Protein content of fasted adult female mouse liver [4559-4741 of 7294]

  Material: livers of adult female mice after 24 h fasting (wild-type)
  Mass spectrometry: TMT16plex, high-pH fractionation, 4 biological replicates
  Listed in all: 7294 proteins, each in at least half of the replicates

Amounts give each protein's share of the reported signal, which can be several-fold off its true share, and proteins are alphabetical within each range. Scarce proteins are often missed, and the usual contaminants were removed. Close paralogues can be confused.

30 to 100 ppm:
  Agpat1, 1-acyl-sn-glycerol-3-phosphate acyltransferase alpha
  Agpat5, 1-acyl-sn-glycerol-3-phosphate acyltransferase epsilon
  Akt1, RAC-alpha serine/threonine-protein kinase
  Alg1, Chitobiosyldiphosphodolichol beta-mannosyltransferase
  Alg14, UDP-N-acetylglucosamine transferase subunit ALG14
  Ap5z1, AP-5 complex subunit zeta-1
  Arhgap18, Rho GTPase-activating protein 18
  Atp6v1g1, V-type proton ATPase subunit G 1
  Becn1, Beclin-1
  Cd151, CD151 antigen
  Cd9, CD9 antigen
  Chka, Choline kinase alpha
  Chm, Rab proteins geranylgeranyltransferase component A 1
  Clec2d, C-type lectin domain family 2 member D
  Clp1, Polyribonucleotide 5'-hydroxyl-kinase Clp1
  Colec11, Collectin-11
  Cpeb4, Cytoplasmic polyadenylation element-binding protein 4
  Creb1, Cyclic AMP-responsive element-binding protein 1
  Ctdsp1, Carboxy-terminal domain RNA polymerase II polypeptide A small phosphatase 1
  Cyp2c38, Cytochrome P450 2C38
  D8Ertd738e, Leydig cell tumor 10 kDa protein homolog
  Dda1, DET1- and DDB1-associated protein 1
  Ddx20, Probable ATP-dependent RNA helicase DDX20
  Ddx41, Probable ATP-dependent RNA helicase DDX41
  Ddx47, Probable ATP-dependent RNA helicase DDX47
  Dennd11, DENN domain-containing protein 11
  Dffa, DNA fragmentation factor subunit alpha
  Dhx32, Putative pre-mRNA-splicing factor ATP-dependent RNA helicase DHX32
  Dhx8, ATP-dependent RNA helicase DHX8
  Dpt, Dermatopontin
  Dut, Deoxyuridine 5'-triphosphate nucleotidohydrolase
  Ebp, 3-beta-hydroxysteroid-Delta(8),Delta(7)-isomerase
  Enpp4, Bis(5'-adenosyl)-triphosphatase enpp4
  Epx, Eosinophil peroxidase
  Esf1, ESF1 homolog
  Etnk1, Ethanolamine kinase 1
  Evl, Ena/VASP-like protein
  Fchsd2, F-BAR and double SH3 domains protein 2
  Ferry3, FERRY endosomal RAB5 effector complex subunit 3
  Galnt1, Polypeptide N-acetylgalactosaminyltransferase 1
  Ggh, Gamma-glutamyl hydrolase
  Glce, D-glucuronyl C5-epimerase
  Gltp, Glycolipid transfer protein
  Gnl3l, Guanine nucleotide-binding protein-like 3-like protein
  Golga7, Golgin subfamily A member 7
  Gpr180, Integral membrane protein GPR180
  Gramd2b, GRAM domain-containing protein 2B
  H2az2/H2az1, Histone H2A.V
  Helz, Probable helicase with zinc finger domain
  Herc2, E3 ubiquitin-protein ligase HERC2
  Hint3, Adenosine 5'-monophosphoramidase HINT3
  Homer1, Homer protein homolog 1
  Ighv1-76, Immunoglobulin heavy variable 1-76
  Igkv6-15, Immunoglobulin kappa variable 6-15
  Igkv6-17, Immunoglobulin kappa chain variable 6-17
  Il16, Pro-interleukin-16
  Inpp5f, Phosphatidylinositide phosphatase SAC2
  Inppl1, Phosphatidylinositol 3,4,5-trisphosphate 5-phosphatase 2
  Ip6k1, Inositol hexakisphosphate kinase 1
  Kat8, Histone acetyltransferase KAT8
  Lcmt1, Leucine carboxyl methyltransferase 1
  Limd1, LIM domain-containing protein 1
  Lratd2, LRAT domain containing 1
  Magix, PDZ domain-containing protein MAGIX
  Mapt, Microtubule-associated protein tau
  Mcam, Cell surface glycoprotein MUC18
  Mfap4, Microfibril-associated glycoprotein 4
  Micos10, MICOS complex subunit Mic10
  Micos13, MICOS complex subunit MIC13
  Mon1a, Vacuolar fusion protein MON1 homolog A
  Mrpl20, Large ribosomal subunit protein bL20m
  Mrpl30, Large ribosomal subunit protein uL30m
  Mrpl48, Large ribosomal subunit protein mL48
  Mrpl58, Large ribosomal subunit protein mL62
  Mrps10, Small ribosomal subunit protein uS10m
  Mrps16, Small ribosomal subunit protein bS16m
  Mrps18a, Large ribosomal subunit protein mL66
  Mrtfb, Myocardin-related transcription factor B
  Mst1, Hepatocyte growth factor-like protein
  Mtmr2, Phosphatidylinositol-3,5-bisphosphate 3-phosphatase MTMR2
  Ncbp2, Nuclear cap-binding protein subunit 2
  Neo1, Neogenin
  Nfib, Nuclear factor 1 B-type
  Nip7, 60S ribosome subunit biogenesis protein NIP7 homolog
  Nos3, Nitric oxide synthase 3
  Nsrp1, Nuclear speckle splicing regulatory protein 1
  Nudcd3, NudC domain-containing protein 3
  Nudt14, Uridine diphosphate glucose pyrophosphatase NUDT14
  Nudt6, Nucleoside diphosphate-linked moiety X motif 6
  Pcm1, Pericentriolar material 1 protein
  Phospho1, Phosphoethanolamine/phosphocholine phosphatase
  Pik3ca, Phosphatidylinositol 4,5-bisphosphate 3-kinase catalytic subunit alpha isoform
  Pip4k2a, Phosphatidylinositol 5-phosphate 4-kinase type-2 alpha
  Pip4p2, Type 2 phosphatidylinositol 4,5-bisphosphate 4-phosphatase
  Pitpnm2, Membrane-associated phosphatidylinositol transfer protein 2
  Ppie, Peptidyl-prolyl cis-trans isomerase E
  Ppp1r3g, Protein phosphatase 1 regulatory subunit 3G
  Prkg1, cGMP-dependent protein kinase 1
  Prkra, Interferon-inducible double-stranded RNA-dependent protein kinase activator A
  Ptpmt1, Phosphatidylglycerophosphatase and protein-tyrosine phosphatase 1
  Ptrhd1, Putative peptidyl-tRNA hydrolase PTRHD1
  Pus10, tRNA pseudouridine synthase Pus10
  Rabgef1, Rab5 GDP/GTP exchange factor
  Rabl3, Rab-like protein 3
  Raf1, RAF proto-oncogene serine/threonine-protein kinase
  Rb1cc1, RB1-inducible coiled-coil protein 1
  Rbm3, RNA-binding protein 3
  Rbm33, RNA-binding protein 33
  Rbsn, Rabenosyn-5
  Rps27, Small ribosomal subunit protein eS27
  Rps28, Small ribosomal subunit protein eS28
  RtcA, RNA 3'-terminal phosphate cyclase
  Sccpdh, Saccharopine dehydrogenase-like oxidoreductase
  Secisbp2, Selenocysteine insertion sequence-binding protein 2
  Secisbp2l, Selenocysteine insertion sequence-binding protein 2-like
  Septin8, Septin-8
  Sfr1, Swi5-dependent recombination DNA repair protein 1 homolog
  Sfxn3, Sideroflexin-3
  Slc10a5, Sodium/bile acid cotransporter 5
  Slc17a5, Sialin
  Slc22a23, Solute carrier family 22 member 23
  Slc22a27, Solute carrier family 22 member 27
  Slc23a1, Solute carrier family 23 member 1
  Slc30a1, Proton-coupled zinc antiporter SLC30A1
  Slc30a10, Calcium/manganese antiporter SLC30A10
  Slc30a9, Proton-coupled zinc antiporter SLC30A9, mitochondrial
  Slc35d1, Nucleotide sugar transporter SLC35D1
  Slc3a1, Amino acid transporter heavy chain SLC3A1
  Slc43a3, Equilibrative nucleobase transporter 1
  Smg6, Telomerase-binding protein EST1A
  Snx8, Sorting nexin-8
  Spp2, Secreted phosphoprotein 24
  Srd5a1, 3-oxo-5-alpha-steroid 4-dehydrogenase 1
  Srek1, Splicing regulatory glutamine/lysine-rich protein 1
  Srpk2, SRSF protein kinase 2
  Srsf9, Serine/arginine-rich splicing factor 9
  Stk25, Serine/threonine-protein kinase 25
  Szt2, KICSTOR complex protein SZT2
  Tax1bp3, Tax1-binding protein 3
  Tbck, TBC domain-containing protein kinase-like protein
  Tfb1m, Dimethyladenosine transferase 1, mitochondrial
  Tgfb1i1, Transforming growth factor beta-1-induced transcript 1 protein
  Tmem11, Transmembrane protein 11, mitochondrial
  Triap1, TP53-regulated inhibitor of apoptosis 1
  Trim34a/Trim34b, E3 ubiquitin-protein ligase TRIM34A
  Trip10, Cdc42-interacting protein 4
  Trmt1, tRNA (guanine(26)-N(2))-dimethyltransferase
  Trmt1l, tRNA (guanine(27)-N(2))-dimethyltransferase
  Tssc4, U5 small nuclear ribonucleoprotein TSSC4
  Uaca, Uveal autoantigen with coiled-coil domains and ankyrin repeats
  Ubap1, Ubiquitin-associated protein 1
  Ube2j1, Ubiquitin-conjugating enzyme E2 J1
  Ube2r2, Ubiquitin-conjugating enzyme E2 R2
  Ugt1a6b, UDP-glucuronosyltransferase
  Uqcc2, Ubiquinol-cytochrome c reductase complex assembly factor 2
  Utp11, Probable U3 small nucleolar RNA-associated protein 11
  Vkorc1, Vitamin K epoxide reductase complex subunit 1
  Vps37b, Vacuolar protein sorting-associated protein 37B
  Vsig4, V-set and immunoglobulin domain containing 4
  Wdr45b, WD repeat domain phosphoinositide-interacting protein 3
  Wdtc1, WD and tetratricopeptide repeats protein 1
  Zbp1, Z-DNA-binding protein 1
  Znf593, Zinc finger protein 593

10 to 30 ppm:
  Acot11, Acyl-coenzyme A thioesterase 11
  Akap8l, A-kinase anchor protein 8-like
  Ccdc91, Coiled-coil domain-containing protein 91
  Cirbp, Cold-inducible RNA-binding protein
  Cpsf7, Cleavage and polyadenylation specificity factor subunit 7
  Csnk1g3/Csnk1g2, Casein kinase I isoform gamma-3
  Dhx37, DEAH (Asp-Glu-Ala-His) box polypeptide 37
  Lemd3, Inner nuclear membrane protein Man1
  Lipc, Hepatic triacylglycerol lipase
  Mff, Mitochondrial fission factor
  Mmgt1, ER membrane protein complex subunit 5
  Mrps33, Small ribosomal subunit protein mS33
  Polr2g, DNA-directed RNA polymerase II subunit RPB7
  Ppp1r18, Phostensin
  Prxl2b, Prostamide/prostaglandin F synthase
  Ptprj, Receptor-type tyrosine-protein phosphatase eta
  Rnaseh2a, Ribonuclease H2 subunit A
  Saal1, Protein SAAL1
  Stat5b, Signal transducer and activator of transcription 5B
  Znf800, Zinc finger protein 800